== Homo sapiens TFF1 – Trefoil factor 1 ==

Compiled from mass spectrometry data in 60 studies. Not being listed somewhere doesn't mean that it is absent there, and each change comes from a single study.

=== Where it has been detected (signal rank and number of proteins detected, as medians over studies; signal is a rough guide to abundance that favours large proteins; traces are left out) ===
feces  rank 84 of 610 (1 study)
urine  rank 140 of 900 (7 studies, 53 to 620)
ocular surface  rank 300 of 1600 (1 study)
tear fluid and conjunctival cells  rank 270 of 1100 (1 study)
MCF7-TR cells  rank 350 of 1300 (1 study)
tear fluid  rank 480 of 2100 (4 studies, 180 to 1300)
sputum  rank 410 of 740 (2 studies, 360 to 460)
saliva  rank 480 of 820 (3 studies, 410 to 510)
3D intestinal model  rank 590 of 1100 (1 study)
MCF-7 cells  rank 1300 of 4400 (20 studies, middle half 410 to 2300)
3D intestinal model (Homo sapiens with Entamoeba histolytica)  rank 710 of 1200 (1 study)
pancreatic ductal adenocarcinoma xenograft (Homo sapiens with Mus musculus)  rank 1400 of 2800 (1 study)
amniotic fluid  rank 1200 of 1800 (1 study)
esophagus  rank 2400 of 6000 (1 study)
MCF7 and T47D cells  rank 2900 of 7400 (1 study)
Jurkat cells  rank 4000 of 7500 (1 study)
AGS cells  rank 3300 of 5200 (2 studies, 3200 to 3400)
metastatic pancreatic ductal adenocarcinoma tumor  rank 4000 of 7000 (1 study)
LS180 cells  rank 5700 of 11000 (1 study)

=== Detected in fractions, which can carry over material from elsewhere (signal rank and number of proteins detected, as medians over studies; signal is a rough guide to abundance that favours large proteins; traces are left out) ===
colorectal cancer organoids, culture medium  rank 16 of 3700 (1 study)
MCF-7 cells, culture medium  rank 19 of 580 (1 study)

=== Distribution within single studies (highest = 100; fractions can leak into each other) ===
LCC2 cells 100, MCF7 cells 22, HCC1954 cells 13, HCC70 cells 7, down to HCC1569 cells 5
HCC1419 cells 100, MCF7 cells 77, CAL-51 cells 14, T47D cells 13, down to SUM149PT cells 7
NCI-H1437 cells culture medium 100, NCI-H1975 cells culture medium 1

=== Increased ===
colon tissue from colorectal cancer patients | colorectal cancer tumor vs adjacent normal tissue | 4.3× (n=45)
microdissected parenchymal regions of pancreas from pancreatic ductal adenocarcinoma patients | neoplastic parenchyma vs histologically healthy acinar parenchyma | 12× (n=9)
human enteroid-derived intestinal epithelial cell monolayers vs human 3D intestinal enteroids | 2D monolayer vs 3D enteroid, both in organoid growth medium | quantified only in 2D OGM (n=3)
human Ff-I01 iPSCs differentiated into hepatocyte-like cells in 2D culture | day 7 of differentiation vs day 0 iPSCs | 3× (n=3)
human Ff-I01 iPSCs differentiated into hepatocyte-like cells in 2D culture | day 9 of differentiation vs day 0 iPSCs | 2.6× (n=3)
human Ff-I01 iPSCs differentiated into hepatocyte-like cells in 2D culture | day 11 of differentiation vs day 0 iPSCs | 7.5× (n=3)
human Ff-I01 iPSCs differentiated into hepatocyte-like cells in 2D culture | day 13 of differentiation vs day 0 iPSCs | 7.8× (n=3); this study has 2 more such comparisons
human jejunal enteroids derived from adult stem cells | basal-out suspension culture vs Matrigel culture, both in differentiation medium for 6 days | quantified only in Basal-out enteroids (n=4)
human MCF-7 breast cancer cells | FGF2 (24 h) vs control | 2.4× (n=3)
human MCF-7 breast cancer cells | FGF4 (24 h) vs control | 2.2× (n=3)
pancreatic cells differentiated in vitro from human embryonic stem cell line HUES8 | day 59 duct-like organoids vs day 13 pancreatic progenitors | 3× (n=3)
human PC3 cells | compound T (48 h) vs DMSO | 1.7× (n=3)

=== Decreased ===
surgically resected breast tissue from patients with triple-negative breast cancer | triple-negative breast tumor vs matched adjacent non-tumor tissue | 3× (n=9)
human MCF7 breast cancer cells | long-term estrogen-deprived (LTED) vs parental, both serum-starved and unstimulated | 5.8× (n=3)
human MCF7 breast cancer cells | tamoxifen-resistant (TAMR) vs parental, both serum-starved and unstimulated | quantified only in parental 0 min (n=3)
human MCF7 breast cancer cells | long-term estrogen-deprived (LTED) cells in their own estrogen-free medium vs parental cells in normal medium | 12× (n=3)
human MCF7 breast cancer cells | tamoxifen-resistant (TAMR) cells with 4-hydroxytamoxifen vs parental cells in normal medium | quantified only in parental (n=3)